Title: Whole-cell proteome of human T2 lymphoblastoid cells engineered to express HLA-DR4 (rows 1–427 of 4702)

T2 is a human lymphoblastoid hybrid line that lacks its own MHC class II region, so it was engineered to express a single class II allele, HLA-DR4, and, in most lines, the peptide-loading catalyst HLA-DM with or without its inhibitor HLA-DO. DM helps exchange the invariant-chain fragment CLIP for other peptides on class II molecules, and DO restrains that activity. The cell lines cover a range of DO:DM ratios, including a DO knockout. Here their whole-cell proteins were digested, labelled with isobaric tags and measured together, giving an overall picture of what these antigen-presenting cells contain.

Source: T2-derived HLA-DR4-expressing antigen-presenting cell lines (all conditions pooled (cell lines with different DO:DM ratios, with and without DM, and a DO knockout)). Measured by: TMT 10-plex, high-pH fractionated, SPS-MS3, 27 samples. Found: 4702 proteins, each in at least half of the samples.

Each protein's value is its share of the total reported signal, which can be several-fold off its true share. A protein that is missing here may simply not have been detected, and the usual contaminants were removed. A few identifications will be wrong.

1. MYH9 [P35579] — 0.55%
2. HSP90AA1 [P07900] — 0.53%
3. SPTBN1 [B2ZZ89] — 0.46%
4. HEL-S-72p [V9HW22] — 0.45%
5. PRKDC [P78527] — 0.38%
6. EEF2 [P13639] — 0.37%
7. FLNA [P21333] — 0.37%
8. SPTAN1 [A0A0D9SGF6] — 0.37%
9. HSPD1 [P10809] — 0.32%
10. DYNC1H1 [Q14204] — 0.31%
11. NCL [P19338] — 0.31%
12. PKM [P14618] — 0.31%
13. cDNA FLJ76863, highly similar to Homo sapiens stress-induced-phosphoprotein 1 (Hsp70/Hsp90-organizing protein) (STIP1), mRNA (A8K690) — 0.3%
14. LCP1 [A0A024RDT4] — 0.3%
15. TLN1 [Q9Y490] — 0.29%
16. cDNA FLJ55253, highly similar to Actin, cytoplasmic 1 (B4DW52) — 0.29%
17. FASN [P49327] — 0.29%
18. LMNA [P02545] — 0.29%
19. PGK1 [P00558] — 0.29%
20. EEF1A1 [P68104] — 0.28%
21. Histone H2B (B4DR52) — 0.27%
22. HSP90B1 [P14625] — 0.26%
23. ENO1 [P06733] — 0.25%
24. PRIC295 [E1NZA1] — 0.24%
25. TUBB4B [P68371] — 0.24%
26. LRPPRC [E5KNY5] — 0.23%
27. eIF3a [J9R021] — 0.23%
28. HSPA9 [P38646] — 0.23%
29. GAPDH [P04406] — 0.22%
30. PARP1 [P09874] — 0.22%
31. TUFM [P49411] — 0.21%
32. Peptidyl-prolyl cis-trans isomerase (A8K486) — 0.21%
33. PLEC [Q15149] — 0.21%
34. HSP90AB1 [P08238] — 0.21%
35. ANXA6 [A0A0S2Z377] — 0.21%
36. MKI67 [P46013] — 0.2%
37. SNRNP200 [O75643] — 0.2%
38. HNRNPR [O43390] — 0.2%
39. CCT8 [P50990] — 0.2%
40. PRPF8 [Q6P2Q9] — 0.2%
41. TUBA1A [Q71U36] — 0.19%
42. P4HB [A0A024R8S5] — 0.19%
43. XRCC6 [A0A024R1N4] — 0.19%
44. MSN [P26038] — 0.19%
45. EPRS1 [P07814] — 0.19%
46. HNRNPA2B1 [P22626] — 0.18%
47. HNRNPU [Q00839] — 0.18%
48. IQGAP1 [P46940] — 0.18%
49. AHCY [P23526] — 0.17%
50. ALDOA [P04075] — 0.17%
51. CORO1A [A0A024R611] — 0.17%
52. CLTC [A0A087WVQ6] — 0.17%
53. HEL-S-69 [V9HW37] — 0.16%
54. DDX21 [Q9NR30] — 0.16%
55. VCP [P55072] — 0.16%
56. HNRNPC [G3V4C1] — 0.16%
57. PSIP1 [O75475] — 0.16%
58. MDH2 [A0A024R4K3] — 0.16%
59. HEL113 [V9HWE1] — 0.16%
60. HEL-S-123m [V9HW26] — 0.16%
61. CHD4 [A0A0C4DGG9] — 0.16%
62. CFL1 [E9PK25] — 0.16%
63. CAD [P27708] — 0.15%
64. XRCC5 [P13010] — 0.15%
65. CCT2 [P78371] — 0.15%
66. HEL-S-89n [V9HWB4] — 0.15%
67. HNRPA1 [A0A024RAZ7] — 0.15%
68. UBE1 [A0A024R1A3] — 0.15%
69. TPI1 [P60174] — 0.15%
70. HSPA4 [P34932] — 0.15%
71. ACTN4 [O43707] — 0.15%
72. MTHFD1 [P11586] — 0.15%
73. RTCB [Q9Y3I0] — 0.15%
74. MAP4 [E7EVA0] — 0.14%
75. DHX15 [O43143] — 0.14%
76. LDHB [Q5U077] — 0.14%
77. DNA helicase (B2R7C5) — 0.14%
78. EEF1G [P26641] — 0.14%
79. TPR [P12270] — 0.14%
80. PA2G4 [A0A024RB85] — 0.14%
81. LMNB1 [P20700] — 0.14%
82. Testicular tissue protein Li 192 (A0A140VJW5) — 0.14%
83. CCT3 [P49368] — 0.14%
84. YARS [A0A0S2Z4R1] — 0.14%
85. PFN1 [P07737] — 0.14%
86. AARS1 [P49588] — 0.14%
87. HSPH1 [A0A024RDS1] — 0.14%
88. CANX [P27824] — 0.14%
89. NUDC [Q9Y266] — 0.14%
90. NPM1 [A0A0S2Z491] — 0.14%
91. NONO [A0A0S2Z4Z9] — 0.14%
92. PRDX1 [Q06830] — 0.13%
93. cDNA, FLJ94136, highly similar to Homo sapiens synaptotagmin binding, cytoplasmic RNA interacting protein (SYNCRIP), mRNA (B2R8Z8) — 0.13%
94. HNRNPK [P61978] — 0.13%
95. HEL-S-99n [V9HW88] — 0.13%
96. IVL [P07476] — 0.13%
97. SF3B1 [O75533] — 0.13%
98. YWHAE [P62258] — 0.13%
99. DHX9 [Q08211] — 0.13%
100. Epididymis tissue sperm binding protein Li 14m (E9KL44) — 0.13%
101. YWHAQ [P27348] — 0.13%
102. RPS3 [P23396] — 0.13%
103. LDHA [P00338] — 0.13%
104. PDIA3 [P30101] — 0.12%
105. DDX5 [J3KTA4] — 0.12%
106. ATIC [P31939] — 0.12%
107. PDIA4 [P13667] — 0.12%
108. SERBP1 [D3DQ70] — 0.12%
109. XPO1 [O14980] — 0.12%
110. TPM3 [J3KN67] — 0.12%
111. TAGLN2 [P37802] — 0.12%
112. TKT [P29401] — 0.12%
113. TOP1 [P11387] — 0.12%
114. HNRNPA3 [P51991] — 0.12%
115. DRIP4 [Q4W4Y1] — 0.12%
116. ILF3 [Q12906] — 0.12%
117. ATP1A1 [P05023] — 0.12%
118. HYOU1 [Q9Y4L1] — 0.12%
119. FSCN1 [Q16658] — 0.12%
120. PGD [P52209] — 0.12%
121. TOP2A [P11388] — 0.12%
122. SF3B2 [Q13435] — 0.12%
123. NOLC1 [A0A0A0MRM9] — 0.12%
124. EIF5B [Q8N5A0] — 0.12%
125. MACF1 [H3BQK9] — 0.11%
126. MCM6 [Q14566] — 0.11%
127. DDB1 [Q16531] — 0.11%
128. KHSRP [Q92945] — 0.11%
129. TRIM28 [Q13263] — 0.11%
130. RANBP2 [P49792] — 0.11%
131. RPS10 [P46783] — 0.11%
132. LMNB2 [Q03252] — 0.11%
133. DOCK2 [Q92608] — 0.11%
134. RANBP5 [A0A024RDY0] — 0.11%
135. MCM5 [B1AHB0] — 0.11%
136. HDGF [P51858] — 0.11%
137. TCP1 [P17987] — 0.11%
138. CKAP5 [Q14008] — 0.11%
139. cDNA FLJ60299, highly similar to Rab GDP dissociation inhibitor beta (B4DLV7) — 0.11%
140. RPS3A [P61247] — 0.11%
141. HEL-S-271 [V9HW31] — 0.11%
142. PSME2 [A0A087X1Z3] — 0.11%
143. HNRPDL [A0A024RDF6] — 0.11%
144. TALDO1 [P37837] — 0.11%
145. HNRPD [A0A024RDF4] — 0.11%
146. Ribosomal protein S19 (Q8WVX7) — 0.1%
147. SFPQ [P23246] — 0.1%
148. PDCD11 [Q14690] — 0.1%
149. KARS1 [Q15046] — 0.1%
150. TCOF1 [Q13428] — 0.1%
151. SMARCA5 [O60264] — 0.1%
152. RPL13A [M0QYS1] — 0.1%
153. CD74 [P04233] — 0.1%
154. COPB1 [P53618] — 0.1%
155. PABPC1 [P11940] — 0.1%
156. RARS1 [P54136] — 0.1%
157. NPEPPS [P55786] — 0.1%
158. TARS1 [P26639] — 0.1%
159. HNRNPL [P14866] — 0.1%
160. EIF3B [P55884] — 0.099%
161. cDNA, FLJ96156, highly similar to Homo sapiens leucyl-tRNA synthetase (LARS), mRNA (B2RCM2) — 0.099%
162. MYBBP1A [Q9BQG0] — 0.099%
163. SMC3 [Q86VX4] — 0.099%
164. GPI [A0A0A0MTS2] — 0.098%
165. FARSB [Q9NSD9] — 0.098%
166. VARS [A0A024RCN6] — 0.098%
167. cDNA FLJ76656, highly similar to Homo sapiens scaffold attachment factor B (SAFB), mRNA (A8K329) — 0.098%
168. PPIB [P23284] — 0.098%
169. HEL114 [V9HWK2] — 0.098%
170. OLA1 [J3KQ32] — 0.097%
171. NASP [P49321] — 0.097%
172. KTN1 [Q86UP2] — 0.097%
173. PCNA [P12004] — 0.096%
174. MCM2 [P49736] — 0.096%
175. PSMD2 [Q13200] — 0.096%
176. NUP93 [Q8N1F7] — 0.096%
177. cDNA, FLJ94440, highly similar to Homo sapiens chaperonin containing TCP1, subunit 6A (zeta 1)(CCT6A), mRNA (B2R9K8) — 0.096%
178. LARP1 [Q6PKG0] — 0.096%
179. RPS11 [P62280] — 0.095%
180. HDLBP [A0A024R4E5] — 0.095%
181. NAA15 [A0A0B4J1W3] — 0.094%
182. YWHAZ [P63104] — 0.094%
183. CAP1 [D3DPU2] — 0.094%
184. FH [P07954] — 0.094%
185. IGF2BP3 [O00425] — 0.094%
186. NME1-NME2 [Q32Q12] — 0.094%
187. 60S ribosomal protein L6 (Q9HBB3) — 0.093%
188. cDNA FLJ77762, highly similar to Homo sapiens cullin-associated and neddylation-dissociated 1 (CAND1), mRNA (A8K8U1) — 0.093%
189. IMMT [Q16891] — 0.093%
190. GARS1 [P41250] — 0.093%
191. FNBP1 [B7ZL14] — 0.093%
192. CCT4 [P50991] — 0.092%
193. PTPN6 [Q53XS4] — 0.092%
194. STMN1 [B5BU83] — 0.092%
195. RPS4X [P62701] — 0.092%
196. cDNA FLJ78244, highly similar to Homo sapiens eukaryotic translation initiation factor 4A, isoform 1 (EIF4A1), mRNA (A8K7F6) — 0.091%
197. THRAP3 [Q9Y2W1] — 0.091%
198. SUPT16H [Q9Y5B9] — 0.09%
199. MDH1 [P40925] — 0.09%
200. ANP32A [P39687] — 0.089%
201. PLCG2 [P16885] — 0.089%
202. HADHB [P55084] — 0.089%
203. HEATR1 [Q9H583] — 0.089%
204. MCM7 [A0A0S2Z4A5] — 0.088%
205. HEL-S-129m [A0A0K0K1L8] — 0.088%
206. SLC25A5 [Q6NVC0] — 0.087%
207. PSMA1 [P25786] — 0.087%
208. DNAJA2 [A0A024R6S1] — 0.087%
209. PSMD3 [O43242] — 0.087%
210. PDS5B [Q9NTI5] — 0.087%
211. Testis secretory sperm-binding protein Li 197a (A0A140VK70) — 0.086%
212. COPG1 [Q9Y678] — 0.086%
213. PSMD1 [Q99460] — 0.086%
214. USP7 [Q93009] — 0.085%
215. FBL [P22087] — 0.085%
216. OGDH [Q02218] — 0.084%
217. SF3B3 [Q15393] — 0.084%
218. NAT10 [Q9H0A0] — 0.084%
219. SHMT2 [P34897] — 0.084%
220. EZR [E7EQR4] — 0.084%
221. FERMT3 [Q86UX7] — 0.084%
222. RPL7A [P62424] — 0.083%
223. HNRNPUL2 [Q1KMD3] — 0.083%
224. ACIN1 [E7EQT4] — 0.083%
225. PCBP1 [Q53SS8] — 0.083%
226. EEF1D [E9PRY8] — 0.083%
227. NSUN2 [Q08J23] — 0.082%
228. MATR3 [A8MXP9] — 0.082%
229. RPL3 [P39023] — 0.082%
230. PARK7 [Q99497] — 0.082%
231. EVL [Q9UI08] — 0.082%
232. RCC2 [A0A024RAC5] — 0.082%
233. SMC1A [Q14683] — 0.081%
234. COPA [P53621] — 0.081%
235. SSRP1 [Q08945] — 0.081%
236. PRDX5 [P30044] — 0.08%
237. YWHAG [P61981] — 0.08%
238. RPS16 [P62249] — 0.08%
239. PRPF6 [O94906] — 0.079%
240. IMPDH2 [P12268] — 0.079%
241. RUVBL1 [B5BUB1] — 0.079%
242. IFI16 [Q16666] — 0.079%
243. ACO2 [A2A274] — 0.079%
244. EIF3C [Q99613] — 0.079%
245. PSMA3 [P25788] — 0.078%
246. NOP56 [O00567] — 0.078%
247. MCM4 [A0A024R7U6] — 0.078%
248. cDNA FLJ75881, highly similar to Homo sapiens transferrin receptor (p90, CD71) (TFRC), mRNA (A8K6Q8) — 0.078%
249. PPP2R1A [P30153] — 0.078%
250. MYL6 [G3V1V0] — 0.078%
251. DNM2 [P50570] — 0.078%
252. FKBP4 [Q02790] — 0.078%
253. DDX39B [Q13838] — 0.077%
254. RPN1 [P04843] — 0.077%
255. PGAM1 [Q6FHU2] — 0.077%
256. RPLP0 [A0A024RBS2] — 0.077%
257. RPS9 [P46781] — 0.076%
258. DDX24 [Q9GZR7] — 0.076%
259. TPP2 [P29144] — 0.076%
260. HMGCS1 [Q01581] — 0.075%
261. GSPT1 [P15170] — 0.075%
262. CSE1L [P55060] — 0.075%
263. RAN [J3KQE5] — 0.074%
264. MDN1 [Q9NU22] — 0.074%
265. AHNAK [Q09666] — 0.074%
266. RPS27A [P62979] — 0.074%
267. HUWE1 [A0A024R9W5] — 0.074%
268. RPL17-C18orf32 [A0A0A6YYL6] — 0.074%
269. ATXN2L [Q8WWM7] — 0.074%
270. RBMX [P38159] — 0.074%
271. SSB [B5BUB5] — 0.074%
272. Testicular tissue protein Li 121 (A0A140VJP5) — 0.074%
273. DNM1L [D3DUW5] — 0.074%
274. DDX3X [A0A0D9SF53] — 0.074%
275. MYO1G [B0I1T2] — 0.073%
276. SF3A1 [Q15459] — 0.073%
277. RPL36A [J3KQN4] — 0.073%
278. RPL23A [P62750] — 0.073%
279. ATP2A2 [A0A0S2Z3L2] — 0.072%
280. RPS2 [P15880] — 0.072%
281. UBR4 [Q5T4S7] — 0.072%
282. VDAC1 [P21796] — 0.072%
283. TAF15 [Q92804] — 0.072%
284. DDX1 [Q92499] — 0.071%
285. SRSF9 [Q13242] — 0.071%
286. Epididymis tissue sperm binding protein Li 3a (E9KL35) — 0.071%
287. cDNA FLJ59571, highly similar to Eukaryotic translation initiation factor 4gamma 2 (B4DZF2) — 0.071%
288. GMPS [P49915] — 0.071%
289. SRRT [Q9BXP5] — 0.071%
290. SNRNP70 [P08621] — 0.07%
291. SEPTIN2 [Q15019] — 0.07%
292. Phosphoserine aminotransferase (B4DHQ3) — 0.07%
293. LRRC59 [Q96AG4] — 0.07%
294. DNMT1 [A0A024R7E3] — 0.07%
295. EIF5A [P63241] — 0.07%
296. HEL-S-61 [V9HW29] — 0.07%
297. ADA [A0A0S2Z381] — 0.069%
298. RPL10A [P62906] — 0.069%
299. cDNA FLJ61290, highly similar to Neutral alpha-glucosidase AB (B4DJ30) — 0.069%
300. ETF1 [P62495] — 0.069%
301. EIF2S2 [P20042] — 0.069%
302. Purine nucleoside phosphorylase (Q8N7G1) — 0.069%
303. PAICS [A0A024RD93] — 0.068%
304. PPA1 [Q15181] — 0.068%
305. RPL10 [P27635] — 0.068%
306. RBM14 [Q96PK6] — 0.068%
307. NCAPD2 [Q15021] — 0.068%
308. QARS1 [P47897] — 0.068%
309. HCLS1 [P14317] — 0.068%
310. PACSIN2 [Q9UNF0] — 0.068%
311. CNOT1 [A5YKK6] — 0.068%
312. ANXA2 [A0A024R5Z7] — 0.068%
313. HSPA4L [O95757] — 0.068%
314. LGALS1 [P09382] — 0.067%
315. SMC4 [Q9NTJ3] — 0.067%
316. MARCKS [P29966] — 0.067%
317. RSL1D1 [O76021] — 0.067%
318. cDNA FLJ60094, highly similar to F-actin capping protein subunit beta (B4DWA6) — 0.067%
319. Interleukin enhancer-binding factor 2 (F4ZW62) — 0.067%
320. INPP5D [Q92835] — 0.067%
321. SRP9 [P49458] — 0.066%
322. DDX23 [A0A024R0Z3] — 0.066%
323. EML4 [B5MBZ0] — 0.066%
324. Structural maintenance of chromosomes protein (A8K984) — 0.066%
325. DNAJA1 [P31689] — 0.066%
326. BCLAF1 [Q9NYF8] — 0.066%
327. NUP210 [Q8TEM1] — 0.066%
328. DPP3 [G3V180] — 0.066%
329. CRYZ [Q08257] — 0.066%
330. COPB2 [P35606] — 0.066%
331. TXN [H9ZYJ2] — 0.066%
332. NUP205 [Q92621] — 0.065%
333. cDNA, FLJ94921, highly similar to Homo sapiens prolyl endopeptidase (PREP), mRNA (B2RAH7) — 0.065%
334. UGGT1 [Q9NYU2] — 0.065%
335. PFKP [Q01813] — 0.065%
336. NUCKS1 [Q9H1E3] — 0.065%
337. STAT1 [P42224] — 0.065%
338. PRMT1 [Q99873] — 0.065%
339. LASP1 [A0A024R1S8] — 0.065%
340. SRRM1 [A0A0S2Z4Z6] — 0.064%
341. LAP3 [P28838] — 0.064%
342. CBX5 [P45973] — 0.064%
343. RAB11B [Q15907] — 0.064%
344. Alpha-1,4 glucan phosphorylase (Q59GM9) — 0.064%
345. SEPTIN7 [Q16181] — 0.064%
346. UBTF [P17480] — 0.064%
347. S-(hydroxymethyl)glutathione dehydrogenase (Q5U043) — 0.063%
348. NOP58 [Q9Y2X3] — 0.063%
349. SON [P18583] — 0.063%
350. PRRC2C [Q9Y520] — 0.063%
351. PCK2 [Q16822] — 0.063%
352. WNK1 [D3DUP1] — 0.062%
353. OXCT1 [P55809] — 0.062%
354. BZW1 [A0A024R3Z6] — 0.062%
355. ARCN1 [B0YIW6] — 0.062%
356. RUVBL2 [Q9Y230] — 0.062%
357. TUBA4A [P68366] — 0.062%
358. cDNA, FLJ95650, highly similar to Homo sapiens karyopherin (importin) beta 1 (KPNB1), mRNA (B2RBR9) — 0.062%
359. cDNA FLJ78053, highly similar to Homo sapiens splicing factor 3a, subunit 3, 60kDa (SF3A3), mRNA (A8K7V1) — 0.061%
360. HTATSF1 [O43719] — 0.061%
361. ARPC2 [O15144] — 0.061%
362. PSMC4 [P43686] — 0.061%
363. PSMC5 [P62195] — 0.061%
364. RPS12 [P25398] — 0.061%
365. AP1B1 [Q10567] — 0.061%
366. IDH2 [P48735] — 0.061%
367. SH3KBP1 [Q96B97] — 0.061%
368. MAPRE1 [Q15691] — 0.061%
369. cDNA, FLJ92036, highly similar to Homo sapiens ribosomal protein L31 (RPL31), mRNA (B2R4C1) — 0.061%
370. KLC1 [G3V5R9] — 0.061%
371. MTDH [Q86UE4] — 0.061%
372. DLD [P09622] — 0.06%
373. SMARCC2 [Q8TAQ2] — 0.06%
374. ATP5F1C [P36542] — 0.06%
375. RPL9 [Q53Z07] — 0.06%
376. C14orf166 [Q549M8] — 0.059%
377. PDCD5 [O14737] — 0.059%
378. RPS8 [Q5JR94] — 0.059%
379. seTCTP [A0A0P1J1R0] — 0.059%
380. GRPEL1 [Q9HAV7] — 0.059%
381. FUBP1 [Q96AE4] — 0.058%
382. RRM1 [P23921] — 0.058%
383. cDNA FLJ10711 fis, clone NT2RP3000917, highly similar to 5'-3' exoribonuclease 2 (EC 3.1.11.-) (B3KMC9) — 0.058%
384. PHB2 [Q99623] — 0.058%
385. Testicular secretory protein Li 53 (A0A140VK53) — 0.058%
386. RAB10 [P61026] — 0.058%
387. RNF213 [A0A0A0MTR7] — 0.058%
388. RPL34 [P49207] — 0.058%
389. PSMD13 [A0A024R201] — 0.058%
390. UBA6 [A0AVT1] — 0.057%
391. RPS7 [P62081] — 0.057%
392. BLMH [Q13867] — 0.057%
393. DKC1 [O60832] — 0.057%
394. RPL7 [A0A024R814] — 0.057%
395. cDNA FLJ54492, highly similar to Eukaryotic translation initiation factor 4B (B4DRM3) — 0.057%
396. DIAPH1 [A0A0G2JH68] — 0.057%
397. HSPE1 [P61604] — 0.057%
398. LONP1 [E5KMI6] — 0.057%
399. cDNA FLJ12434 fis, clone NT2RM1000037, highly similar to Homo sapiens KIAA0690 protein (B3KMR5) — 0.057%
400. CORO7-PAM16 [A0A0A6YYL4] — 0.057%
401. CEBPZ [Q03701] — 0.057%
402. RASAL3 [Q86YV0] — 0.057%
403. HNRPF [A0A024R7T3] — 0.057%
404. STK10 [O94804] — 0.057%
405. HSPA1B [A0A0G2JIW1] — 0.056%
406. Testicular tissue protein Li 75 (A0A140VJK1) — 0.056%
407. Testis secretory sperm-binding protein Li 233m (A0A140VKA6) — 0.056%
408. UBA2 [Q9UBT2] — 0.056%
409. RPA1 [P27694] — 0.056%
410. ABCF1 [Q8NE71] — 0.056%
411. AK2 [A0A140VK93] — 0.056%
412. API5 [Q9BZZ5] — 0.055%
413. SNRPD2 [P62316] — 0.055%
414. EIF3L [B0QY89] — 0.055%
415. PDS5A [G1UI16] — 0.055%
416. KIF2A [O00139] — 0.055%
417. CS [O75390] — 0.055%
418. ERP29 [P30040] — 0.055%
419. G3BP1 [Q13283] — 0.055%
420. GFPT1 [Q06210] — 0.055%
421. FLNB [O75369] — 0.055%
422. Tyrosine-protein kinase (A8K3B6) — 0.055%
423. ATP5PD [O75947] — 0.054%
424. PTPN11 [Q06124] — 0.054%
425. EIF2S3 [P41091] — 0.054%
426. MTA1 [Q13330] — 0.054%
427. PSMA6 [G3V5Z7] — 0.054%

The most abundant proteins are typical of a fast-growing leukocyte line: cytoskeletal proteins (non-muscle myosin-9, spectrins, filamin-A, talin-1, plectin), chaperones (HSP90, HSP60, endoplasmin), glycolytic enzymes (pyruvate kinase, PGK1, enolase, GAPDH, aldolase) and translation factors. The leukocyte actin-bundling protein L-plastin and the proliferation marker Ki-67 rank high, consistent with dividing lymphoid cells. Two entries carry uninformative database names ('epididymis luminal protein'); one has the gene symbol SPTBN1, which identifies it as spectrin beta. Values are each protein's share of total measured intensity, not absolute amounts. All samples come from engineered derivatives of a single parental cell line, pooled across conditions.